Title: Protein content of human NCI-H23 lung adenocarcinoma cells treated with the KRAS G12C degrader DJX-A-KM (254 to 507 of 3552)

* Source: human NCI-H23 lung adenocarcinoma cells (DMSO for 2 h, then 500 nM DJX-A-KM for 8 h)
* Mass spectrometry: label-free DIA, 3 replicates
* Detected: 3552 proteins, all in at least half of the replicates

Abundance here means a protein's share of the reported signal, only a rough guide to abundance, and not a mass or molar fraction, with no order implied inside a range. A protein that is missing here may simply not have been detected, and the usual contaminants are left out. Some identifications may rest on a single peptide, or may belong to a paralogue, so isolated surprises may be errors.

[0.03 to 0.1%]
* ACIN1
* ACLY
* AHSA1
* AIMP1
* AK2
* AKAP12
* AKR1B1
* ALDOC
* APEX1
* APRT
* ARHGDIA
* ARPC5
* ATP1A1
* ATP5F1C
* ATP5F1E/ATP5F1EP2
* ATP5PO
* BANF1
* BCAP31
* BSG
* BUB3
* BZW1
* CALR
* CAND1
* CAPZB
* CBR1
* CCT6A
* CDK1
* CLTA
* CLUH
* CNBP
* CNDP2
* COPS4
* COTL1
* COX4I1
* COX5B
* CPSF6
* CRIP1
* CSE1L
* DARS1
* DAZAP1
* DDX3Y/DDX3X
* DLD
* DNAJA1
* DPYSL2
* DUT
* DYNLL1/DYNLL2
* EIF2S3B/EIF2S3
* EIF3A
* EIF3B
* EIF3F
* EIF4A3
* EIF4H
* ELAVL1
* EML6
* EPRS1
* FASN
* FSCN1
* FUBP1
* FUS
* FXR1
* G3BP1
* GANAB
* GART
* GDI2
* GMPS
* GNB1/GNB2
* GSTO1
* H1-0
* H2AC6/H2AC25/H2AC4
* H2BC19P/H2BC3/H2BC21/…
* HINT1
* HNRNPA0
* HSD17B10
* HSPH1
* ILF2
* IPO5
* KARS1
* KHSRP
* LRRC59
* LSM7
* MACROH2A1
* MAP4
* MARS1
* MATR3
* MCM3
* MCM4
* MCM5
* MCM6
* MYBBP1A
* MYL1/MYL3
* MYL12B/MYL12A
* NACA
* NASP
* NUDC
* NUTF2
* P4HB
* PAFAH1B2
* PARP1
* PCMT1
* PDIA3
* PDIA4
* PFDN2
* PFDN5
* PFKP
* PLS3
* PNP
* PPA1
* PPM1G
* PPP2R1A
* PRDX5
* PRKCSH
* PRKDC
* PRPF19
* PSMA4
* PSMA6
* PSMB1
* PSMB2
* PSMC2
* PSMC3
* PSMC5
* PTMS
* PUF60
* RAB7A
* RAC1/RAC2/RAC3
* RAD23B
* RALY
* RAP1A/RAP1B
* RARS1
* RBBP7
* RBM4/RBM4B
* RCC1
* RPL17
* RPL23A
* RPL28
* RPL32
* RPL35
* RPL37AP8/RPL37A
* RPL38
* RPL39/RPL39P5
* RPL5
* RPL9
* RPN1
* RPS10
* RPS13
* RPS15
* RPS17
* RPS28
* RPS29
* RPS6
* RUVBL1
* S100A10
* S100A6
* SEC22B
* SERBP1
* SERPINH1
* SF3A1
* SH3GL2/SH3GL1
* SND1
* SNRNP70
* SNRPA1
* SNRPE
* SNRPF
* SRP14
* SRRM2
* SRRT
* SRSF1
* SRSF7
* STRAP
* SUB1
* SUMO1P1/SUMO1
* TALDO1
* TAPBP
* TBCA
* TCP1
* TFRC
* TLN1
* TMPO
* TOP2A
* TPD52L2
* TPM3
* TPM4
* TPT1P8/TPT1
* TSN
* TUBB6
* TWF1/TWF2
* TXNDC12
* TXNL1
* U2AF1
* UBA1
* UBE2M
* UBE2N
* UBL5
* UMPS
* VAPA
* VARS1
* VDAC1
* WDR77
* XPO1
* XRCC5
* YBX1
* YWHAG

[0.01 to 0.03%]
* ACOT7
* ACTR2
* ADRM1
* ARCN1
* ARF3/ARF1
* ARPC4
* BASP1
* C1QBP
* CDC42
* COPA
* CPNE1
* CTPS2/CTPS1
* CYC1
* DDB1
* DDOST
* DLAT
* EIF2S1
* EIF3G
* FLNB
* HNRNPA3
* HNRNPR
* LSM3
* LUC7L2/LUC7L
* MAGOH/MAGOHB
* MCM2
* NAMPT
* NAXE
* NOP2
* NSFL1C
* PFAS
* PHYKPL
* PLEC
* PRPF3
* RAB11B/RAB11A
* RNH1
* RPL18A
* RPL36AL/RPL36A
* RPS24
* RTCB
* SARS1
* SKP1
* SRP9
* SRSF9
* SSRP1
* TBCB
* TCOF1
* THRAP3
* TMX1
* TOP1
* TPM1
* USP5
* VAT1
* VCL